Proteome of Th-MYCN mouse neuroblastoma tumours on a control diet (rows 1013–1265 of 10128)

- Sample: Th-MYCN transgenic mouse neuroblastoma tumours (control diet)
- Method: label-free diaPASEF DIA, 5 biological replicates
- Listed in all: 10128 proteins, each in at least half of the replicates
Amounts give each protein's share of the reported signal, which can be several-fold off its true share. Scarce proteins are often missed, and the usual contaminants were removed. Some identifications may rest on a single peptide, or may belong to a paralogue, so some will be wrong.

Kng2 (Kininogen 2) [Q6S9I0]: 140 ppm; Ubtf (Nucleolar transcription factor 1) [A2AWT5]: 130 ppm; Chd5 (Chromodomain-helicase-DNA-binding protein 5) [A2A8L1]: 130 ppm; Safb (Scaffold attachment factor B1) [D3YXK2]: 130 ppm; Atl1 (Atlastin-1) [Q8BH66]: 130 ppm; Hk1 (Hexokinase-1) [P17710]: 130 ppm; Cstb (Cystatin-B) [Q62426]: 130 ppm; Rbm14 (RNA-binding protein 14) [Q8C2Q3]: 130 ppm; Ttll12 (Tubulin--tyrosine ligase-like protein 12) [Q3UDE2]: 130 ppm; Luc7l3 (Luc7-like protein 3) [Q5SUF2]: 130 ppm; Ehd2 (EH domain-containing protein 2) [Q8BH64]: 130 ppm; Aimp2 (Aminoacyl tRNA synthase complex-interacting multifunctional protein 2) [Q8R010]: 130 ppm; H1-3 (Histone H1.3) [P43277]: 130 ppm; Rps29 (Small ribosomal subunit protein uS14) [P62274]: 130 ppm; Farsa (Phenylalanine--tRNA ligase alpha subunit) [Q8C0C7]: 130 ppm; Dync1li1 (Cytoplasmic dynein 1 light intermediate chain 1) [Q8R1Q8]: 130 ppm; Epb41l3 (Band 4.1-like protein 3) [Q9WV92]: 130 ppm; Smarcb1 (SWI/SNF-related matrix-associated actin-dependent regulator of chromatin subfamily B member 1) [Q9Z0H3]: 130 ppm; Uchl5 (Ubiquitin carboxyl-terminal hydrolase isozyme L5) [Q9WUP7]: 130 ppm.
Ncoa2 (Nuclear receptor coactivator 2) [Q61026]: 130 ppm; Sptbn1 (Spectrin beta chain, non-erythrocytic 1) [Q62261]: 130 ppm; Mapre3 (Microtubule-associated protein RP/EB family member 3) [Q6PER3]: 130 ppm; G3bp2 (Ras GTPase-activating protein-binding protein 2) [P97379]: 130 ppm; Ppp1r7 (Protein phosphatase 1 regulatory subunit 7) [Q3UM45]: 130 ppm; Gda (Guanine deaminase) [Q9R111]: 130 ppm; Sugt1 (Protein SGT1 homolog) [Q9CX34]: 130 ppm; Arl1 (ADP-ribosylation factor-like protein 1) [P61211]: 130 ppm; Aldh9a1 (4-trimethylaminobutyraldehyde dehydrogenase) [Q9JLJ2]: 130 ppm; Ddx42 (ATP-dependent RNA helicase DDX42) [Q810A7]: 130 ppm; Ndufa8 (NADH dehydrogenase [ubiquinone] 1 alpha subcomplex subunit 8) [Q9DCJ5]: 130 ppm; Ndufs8 (NADH dehydrogenase [ubiquinone] iron-sulfur protein 8, mitochondrial) [Q8K3J1]: 130 ppm; Nsun2 (RNA cytosine C(5)-methyltransferase NSUN2) [Q1HFZ0]: 130 ppm; Arpc1b (Actin-related protein 2/3 complex subunit 1B) [Q9WV32]: 130 ppm; Cttn (Src substrate cortactin) [Q60598]: 130 ppm; Psmd4 (26S proteasome non-ATPase regulatory subunit 4) [O35226]: 130 ppm; Bcar3 (Breast cancer anti-estrogen resistance protein 3 homolog) [Q9QZK2]: 130 ppm; Inppl1 (Phosphatidylinositol 3,4,5-trisphosphate 5-phosphatase 2) [Q6P549]: 130 ppm; Acads (Short-chain specific acyl-CoA dehydrogenase, mitochondrial) [Q07417]: 130 ppm.
Abracl (Costars family protein ABRACL) [Q4KML4]: 130 ppm; Fxr2 (FMR1 autosomal homolog 2) [Q6P5B5]: 130 ppm; Ranbp2 (E3 SUMO-protein ligase RanBP2) [Q9ERU9]: 130 ppm; Srsf9 (Serine/arginine-rich splicing factor 9) [Q9D0B0]: 130 ppm; Dmxl2 (DmX-like protein 2) [Q8BPN8]: 130 ppm; Smarcc1 (SWI/SNF complex subunit SMARCC1) [P97496]: 130 ppm; Hspa14 (Heat shock 70 kDa protein 14) [Q99M31]: 130 ppm; Cpne1 (Copine-1) [Q8C166]: 130 ppm; Abcf2 (ATP-binding cassette sub-family F member 2) [Q99LE6]: 130 ppm; Ide (Insulin-degrading enzyme) [Q8CGB9]: 130 ppm; Nampt (Nicotinamide phosphoribosyltransferase) [Q99KQ4]: 130 ppm; Sf3a1 (Splicing factor 3A subunit 1) [Q8K4Z5]: 130 ppm; Ndufa2 (NADH dehydrogenase [ubiquinone] 1 alpha subcomplex subunit 2) [Q9CQ75]: 130 ppm; Tagln3 (Transgelin-3) [Q9R1Q8]: 130 ppm; Tfg (TFG protein) [Q9Z1A1]: 130 ppm; Npepps (Puromycin-sensitive aminopeptidase) [Q11011]: 130 ppm; Mapk3 (Mitogen-activated protein kinase 3) [Q63844]: 130 ppm; Edc4 (Enhancer of mRNA-decapping protein 4) [A0A0R4J1Q0]: 130 ppm; U2surp (U2 snRNP-associated SURP motif-containing protein) [Q6NV83]: 120 ppm.
Adsl (Adenylosuccinate lyase) [P54822]: 120 ppm; Ube2e2 (Ubiquitin-conjugating enzyme E2 E2) [Q91W82]: 120 ppm; Gspt1 (Eukaryotic peptide chain release factor GTP-binding subunit ERF3A) [Q8R050]: 120 ppm; Hrg (Histidine-rich glycoprotein) [Q9ESB3]: 120 ppm; Kif5c (Kinesin heavy chain isoform 5C) [P28738]: 120 ppm; Klhl38 (Kelch-like protein 38) [Q8BSF5]: 120 ppm; Qdpr (Dihydropteridine reductase) [Q8BVI4]: 120 ppm; S100a10 (Protein S100-A10) [P08207]: 120 ppm; Prps1 (Ribose-phosphate pyrophosphokinase 1) [Q9D7G0]: 120 ppm; Ptrh2 (Peptidyl-tRNA hydrolase 2, mitochondrial) [Q8R2Y8]: 120 ppm; Cops5 (COP9 signalosome complex subunit 5) [O35864]: 120 ppm; Numa1 (Nuclear mitotic apparatus protein 1) [E9Q7G0]: 120 ppm; Isoc1 (Isochorismatase domain-containing protein 1) [Q91V64]: 120 ppm; Spta1 (Spectrin alpha chain, erythrocytic 1) [P08032]: 120 ppm; Adk (Adenosine kinase) [P55264]: 120 ppm; Lsm8 (U6 snRNA-associated Sm-like protein LSm8) [Q6ZWM4]: 120 ppm; Cdk4 (Cyclin-dependent kinase 4) [P30285]: 120 ppm; Abcf1 (ATP-binding cassette sub-family F member 1) [Q6P542]: 120 ppm; Hnrnph3 (Heterogeneous nuclear ribonucleoprotein H3) [D3YWT1]: 120 ppm.
Hba-a1 (Alpha globin 1) [Q91VB8]: 120 ppm; Ncapd2 (Condensin complex subunit 1) [A0A0R4J0H7]: 120 ppm; Sf3a2 (Splicing factor 3A subunit 2) [G3UVU2]: 120 ppm; Atad1 (Outer mitochondrial transmembrane helix translocase) [Q9D5T0]: 120 ppm; Spcs2 (Signal peptidase complex subunit 2) [Q9CYN2]: 120 ppm; Actr1b (Beta-centractin) [Q8R5C5]: 120 ppm; Sphkap (SPHK1 interactor, AKAP domain containing) [A0A0R4J1Y6]: 120 ppm; Slc16a1 (Monocarboxylate transporter 1) [P53986]: 120 ppm; Tpd52l2 (Tumor protein D54) [Q9CYZ2]: 120 ppm; Hsd17b12 (Very-long-chain 3-oxoacyl-CoA reductase) [O70503]: 120 ppm; Rcc1 (Regulator of chromosome condensation) [Q8VE37]: 120 ppm; Pin1 (Peptidyl-prolyl cis-trans isomerase NIMA-interacting 1) [Q9QUR7]: 120 ppm; Xpo5 (Exportin-5) [Q924C1]: 120 ppm; Hspbp1 (Hsp70-binding protein 1) [Q99P31]: 120 ppm; Rab18 (Ras-related protein Rab-18) [P35293]: 120 ppm; Oxct1 (Succinyl-CoA:3-ketoacid coenzyme A transferase 1, mitochondrial) [Q9D0K2]: 120 ppm; Btf3 (Transcription factor BTF3) [Q64152]: 120 ppm; Rab14 (Ras-related protein Rab-14) [Q91V41]: 120 ppm; Aldh1a1 (Aldehyde dehydrogenase 1A1) [P24549]: 120 ppm.
Nedd4l (E3 ubiquitin-protein ligase NEDD4-like) [Q8CFI0]: 120 ppm; Sec31a (Protein transport protein Sec31A) [Q3UPL0]: 120 ppm; Fis1 (Mitochondrial fission 1 protein) [Q9CQ92]: 120 ppm; Snrpb2 (U2 small nuclear ribonucleoprotein B'') [Q9CQI7]: 120 ppm; Tnni2 (Troponin I, fast skeletal muscle) [P13412]: 120 ppm; Fundc2 (FUN14 domain-containing protein 2) [Q9D6K8]: 120 ppm; Ap2a2 (AP-2 complex subunit alpha-2) [P17427]: 120 ppm; Ndn (Necdin) [P25233]: 120 ppm; Cops6 (COP9 signalosome complex subunit 6) [D3Z0F5]: 120 ppm; Reep5 (Receptor expression-enhancing protein) [G3X8R0]: 120 ppm; Sfxn1 (Sideroflexin-1) [Q99JR1]: 120 ppm; Vps36 (Vacuolar protein-sorting-associated protein 36) [Q91XD6]: 120 ppm; Hspg2 (Basement membrane-specific heparan sulfate proteoglycan core protein) [E9PZ16]: 120 ppm; Ubl7 (Ubiquitin-like protein 7) [Q91W67]: 120 ppm; Lamtor3 (Ragulator complex protein LAMTOR3) [O88653]: 120 ppm; Col15a1 (Collagen alpha-1(XV) chain) [O35206]: 120 ppm; Oxsr1 (Serine/threonine-protein kinase OSR1) [Q6P9R2]: 120 ppm; Vrk1 (Serine/threonine-protein kinase VRK1) [Q80X41]: 120 ppm; Usp9x (Ubiquitin carboxyl-terminal hydrolase 9X) [P70398]: 120 ppm.
Flnb (Filamin-B) [Q80X90]: 120 ppm; Serpina1e (Alpha-1-antitrypsin 1-5) [Q00898]: 120 ppm; Pcmt1 (Protein-L-isoaspartate(D-aspartate) O-methyltransferase) [P23506]: 120 ppm; Des (Desmin) [P31001]: 120 ppm; Cpe (Carboxypeptidase E) [Q00493]: 120 ppm; Ubfd1 (Ubiquitin domain-containing protein UBFD1) [Q78JW9]: 120 ppm; Pbdc1 (Protein PBDC1) [Q9D0B6]: 120 ppm; Nrdc (Nardilysin) [Q8BHG1]: 120 ppm; Cox6a1 (Cytochrome c oxidase subunit 6A1, mitochondrial) [P43024]: 120 ppm; Mtap (S-methyl-5'-thioadenosine phosphorylase) [Q9CQ65]: 120 ppm; Mars1 (Methionine--tRNA ligase, cytoplasmic) [E9QB02]: 110 ppm; Myh7b (Myosin-7B) [A2AQP0]: 110 ppm; Vbp1 (Prefoldin subunit 3) [P61759]: 110 ppm; Arpc1a (Actin-related protein 2/3 complex subunit 1A) [Q9R0Q6]: 110 ppm; Actn3 (Alpha-actinin-3) [O88990]: 110 ppm; Carm1 (Histone-arginine methyltransferase CARM1) [Q9WVG6]: 110 ppm; Clns1a (Methylosome subunit pICln) [Q923F1]: 110 ppm; Ppt1 (Palmitoyl-protein thioesterase 1) [O88531]: 110 ppm; Atxn2l (Ataxin-2-like protein) [Q7TQH0]: 110 ppm.
Glod4 (Glyoxalase domain-containing protein 4) [Q9CPV4]: 110 ppm; Ddx1 (ATP-dependent RNA helicase DDX1) [Q91VR5]: 110 ppm; Nudcd2 (NudC domain-containing protein 2) [Q9CQ48]: 110 ppm; Cluh (Clustered mitochondria protein homolog) [A0A0R4J140]: 110 ppm; Tfrc (Transferrin receptor protein 1) [Q62351]: 110 ppm; Heatr1 (HEAT repeat-containing protein 1) [G3X9B1]: 110 ppm; Ldhb (L-lactate dehydrogenase B chain) [P16125]: 110 ppm; Lamb1 (Laminin subunit beta-1) [P02469]: 110 ppm; Serpina3n (Serine protease inhibitor A3N) [Q91WP6]: 110 ppm; Pfdn5 (Prefoldin subunit 5) [Q9WU28]: 110 ppm; Rfc4 (Replication factor C subunit 4) [Q99J62]: 110 ppm; Ahnak (AHNAK nucleoprotein) [E9Q616]: 110 ppm; Anxa3 (Annexin A3) [O35639]: 110 ppm; Bop1 (Ribosome biogenesis protein BOP1) [P97452]: 110 ppm; Lig1 (DNA ligase) [Q8R055]: 110 ppm; Srrm2 (Serine/arginine repetitive matrix protein 2) [Q8BTI8]: 110 ppm; S100a6 (Protein S100-A6) [P14069]: 110 ppm; Rnh1 (Ribonuclease inhibitor) [Q91VI7]: 110 ppm; Gspt2 (Eukaryotic peptide chain release factor GTP-binding subunit ERF3B) [Q149F3]: 110 ppm.
Myh1 (Myosin-1) [Q5SX40]: 110 ppm; Pak3 (Serine/threonine-protein kinase PAK 3) [Q61036]: 110 ppm; Kif2a (Kinesin-like protein KIF2A) [P28740]: 110 ppm; Sh3gl2 (Endophilin-A1) [Q62420]: 110 ppm; Wars1 (Tryptophan--tRNA ligase, cytoplasmic) [P32921]: 110 ppm; Ndufa7 (NADH dehydrogenase [ubiquinone] 1 alpha subcomplex subunit 7) [Q9Z1P6]: 110 ppm; Prdx4 (Peroxiredoxin-4) [O08807]: 110 ppm; Eif4g2 (Eukaryotic translation initiation factor 4 gamma 2) [Q62448]: 110 ppm; Ehd1 (EH domain-containing protein 1) [Q9WVK4]: 110 ppm; Pik3cg (Phosphatidylinositol 4,5-bisphosphate 3-kinase catalytic subunit gamma isoform) [Q9JHG7]: 110 ppm; Tmem109 (Voltage-gated monoatomic cation channel TMEM109) [Q3UBX0]: 110 ppm; Cnn3 (Calponin-3) [Q9DAW9]: 110 ppm; Txndc5 (Thioredoxin domain-containing protein 5) [Q91W90]: 110 ppm; Srp68 (Signal recognition particle subunit SRP68) [Q8BMA6]: 110 ppm; Arl8a (ADP-ribosylation factor-like protein 8A) [Q8VEH3]: 110 ppm; Jpt1 (Jupiter microtubule associated homolog 1) [P97825]: 110 ppm; Rrp9 (U3 small nucleolar RNA-interacting protein 2) [Q91WM3]: 110 ppm; Ppat (Amidophosphoribosyltransferase) [Q8CIH9]: 110 ppm; Cdk2 (Cyclin-dependent kinase 2) [P97377]: 110 ppm.
Kpna3 (Importin subunit alpha-4) [O35344]: 110 ppm; Pnp (Purine nucleoside phosphorylase) [P23492]: 110 ppm; Mat2b (Methionine adenosyltransferase 2 subunit beta) [Q99LB6]: 110 ppm; Psmd5 (26S proteasome non-ATPase regulatory subunit 5) [Q8BJY1]: 110 ppm; Pin4 (Peptidyl-prolyl cis-trans isomerase NIMA-interacting 4) [Q9CWW6]: 110 ppm; Arl2 (ADP-ribosylation factor-like protein 2) [Q9D0J4]: 110 ppm; Tpd52 (Tumor protein D52) [Q62393]: 110 ppm; Nup133 (Nuclear pore complex protein Nup133) [Q8R0G9]: 110 ppm; Glg1 (Golgi apparatus protein 1) [Q61543]: 110 ppm; Hexb (Beta-hexosaminidase subunit beta) [P20060]: 110 ppm; Hmgcs1 (Hydroxymethylglutaryl-CoA synthase, cytoplasmic) [Q8JZK9]: 110 ppm; Sec61a2 (Protein transport protein Sec61 subunit alpha isoform 2) [Q9JLR1]: 110 ppm; Acaca (Acetyl-CoA carboxylase 1) [Q5SWU9]: 110 ppm; Myh11 (Myosin-11) [A0A338P6K2]: 110 ppm; Mtdh (Protein LYRIC) [Q80WJ7]: 110 ppm; Glul (Glutamine synthetase) [P15105]: 110 ppm; Sec24c (SEC24 homolog C, COPII coat complex component) [G3X972]: 110 ppm; Dnajc8 (DnaJ homolog subfamily C member 8) [Q6NZB0]: 110 ppm; Csk (Tyrosine-protein kinase CSK) [P41241]: 110 ppm.
Sh3bgrl3 (SH3 domain-binding glutamic acid-rich-like protein 3) [Q91VW3]: 110 ppm; Ecpas (Proteasome adapter and scaffold protein ECM29) [Q6PDI5]: 110 ppm; Cap1 (Adenylyl cyclase-associated protein 1) [P40124]: 110 ppm; Prkar2a (cAMP-dependent protein kinase type II-alpha regulatory subunit) [A0A0A6YX73]: 110 ppm; Msh6 (DNA mismatch repair protein Msh6) [P54276]: 110 ppm; Rps26 (Small ribosomal subunit protein eS26) [P62855]: 110 ppm; Ndufb6 (NADH dehydrogenase [ubiquinone] 1 beta subcomplex subunit 6) [Q3UIU2]: 110 ppm; Nif3l1 (NIF3-like protein 1) [Q9EQ80]: 110 ppm; Dync1i2 (Cytoplasmic dynein 1 intermediate chain 2) [Q3TPJ8]: 110 ppm; Prpf31 (U4/U6 small nuclear ribonucleoprotein Prp31) [Q8CCF0]: 110 ppm; Rnmt (mRNA cap guanine-N(7) methyltransferase) [Q9D0L8]: 110 ppm; Actn1 (Alpha-actinin-1) [Q7TPR4]: 110 ppm; Dnttip2 (Deoxynucleotidyltransferase terminal-interacting protein 2) [Q8R2M2]: 110 ppm; Cnot1 (CCR4-NOT transcription complex subunit 1) [Q6ZQ08]: 110 ppm; Mpst (3-mercaptopyruvate sulfurtransferase) [Q99J99]: 110 ppm; Mlec (Malectin) [Q6ZQI3]: 110 ppm; Itih2 (Inter-alpha-trypsin inhibitor heavy chain H2) [Q61703]: 100 ppm; Vamp2 (Vesicle-associated membrane protein 2) [P63044]: 100 ppm; Lsm2 (U6 snRNA-associated Sm-like protein LSm2) [O35900]: 100 ppm.
Bin1 (Myc box-dependent-interacting protein 1) [O08539]: 100 ppm; Txlna (Alpha-taxilin) [Q6PAM1]: 100 ppm; Cab39 (Calcium-binding protein 39) [Q06138]: 100 ppm; Tyms (Thymidylate synthase) [P07607]: 100 ppm; Cars1 (Cysteine--tRNA ligase, cytoplasmic) [Q9ER72]: 100 ppm; Ric8a (Chaperone Ric-8A) [Q3TIR3]: 100 ppm; Akap9 (A kinase anchor protein 9) [E9QQ10]: 100 ppm; Eif3m (Eukaryotic translation initiation factor 3 subunit M) [Q99JX4]: 100 ppm; Psmd9 (26S proteasome non-ATPase regulatory subunit 9) [Q9CR00]: 100 ppm; Lgals3 (Galectin-3) [P16110]: 100 ppm; Ppih (Peptidyl-prolyl cis-trans isomerase H) [Q9D868]: 100 ppm; Ubxn1 (UBX domain-containing protein 1) [Q922Y1]: 100 ppm; Scg3 (Secretogranin-3) [P47867]: 100 ppm; Fam98b (Protein FAM98B) [Q80VD1]: 100 ppm; Dctn1 (Dynactin subunit 1) [O08788]: 100 ppm; Mpp1 (55 kDa erythrocyte membrane protein) [P70290]: 100 ppm; Nop16 (Nucleolar protein 16) [Q9CPT5]: 100 ppm; Emd (Emerin) [O08579]: 100 ppm; Sec61a1 (Protein transport protein Sec61 subunit alpha isoform 1) [P61620]: 100 ppm.
Tbcb (Tubulin-folding cofactor B) [Q9D1E6]: 100 ppm; Nras (GTPase NRas) [P08556]: 100 ppm; Lamp1 (Lysosome-associated membrane glycoprotein 1) [P11438]: 100 ppm; Bpgm (Bisphosphoglycerate mutase) [P15327]: 100 ppm; Aldh6a1 (Methylmalonate-semialdehyde/malonate-semialdehyde dehydrogenase [acylating], mitochondrial) [Q9EQ20]: 100 ppm; Lsm12 (Protein LSM12) [Q9D0R8]: 100 ppm; Casq1 (Calsequestrin-1) [O09165]: 100 ppm; Apoo (MICOS complex subunit Mic26) [Q9DCZ4]: 100 ppm; Galk1 (Galactokinase) [Q9R0N0]: 100 ppm; Twf1 (Twinfilin-1) [Q91YR1]: 100 ppm; Csrp1 (Cysteine and glycine-rich protein 1) [P97315]: 100 ppm; Ubqln1 (Ubiquilin-1) [Q8R317]: 100 ppm; Rsu1 (Ras suppressor protein 1) [Q01730]: 100 ppm; Cfdp1 (Craniofacial development protein 1) [O88271]: 100 ppm; Ckap5 (Cytoskeleton-associated protein 5) [A0A0R4J0K2]: 100 ppm; Eif4e (Eukaryotic translation initiation factor 4E) [P63073]: 100 ppm; Arglu1 (Arginine and glutamate-rich protein 1) [Q3UL36]: 100 ppm; Ranbp3 (Ran-binding protein 3) [A0A3B2WCL5]: 100 ppm; Mt-Cyb (Cytochrome b) [P00158]: 100 ppm.
Elavl2 (ELAV-like protein) [B1AXZ4]: 100 ppm; Ogt (UDP-N-acetylglucosamine--peptide N-acetylglucosaminyltransferase 110 kDa subunit) [Q8CGY8]: 100 ppm; Ppme1 (Protein phosphatase methylesterase 1) [Q8BVQ5]: 100 ppm; Pdcd10 (Programmed cell death protein 10) [Q8VE70]: 100 ppm; Luc7l (Putative RNA-binding protein Luc7-like 1) [Q9CYI4]: 100 ppm; Mta1 (Metastasis-associated protein MTA1) [Q8K4B0]: 100 ppm.